**A0A287P8D6 – Uncharacterized protein, Hordeum vulgare**

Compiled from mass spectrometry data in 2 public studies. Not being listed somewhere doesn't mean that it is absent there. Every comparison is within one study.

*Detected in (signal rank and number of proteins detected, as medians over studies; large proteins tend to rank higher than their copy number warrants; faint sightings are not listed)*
root tip [rank 110 of 3900 (1 study)]
root [rank 1200 of 1900 (1 study)]

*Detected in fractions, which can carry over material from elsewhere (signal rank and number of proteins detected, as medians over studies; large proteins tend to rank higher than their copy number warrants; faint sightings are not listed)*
root tip, chromosomes [rank 260 of 3400 (1 study)]
root tip, chromosome-depleted fraction [rank 570 of 4200 (1 study)]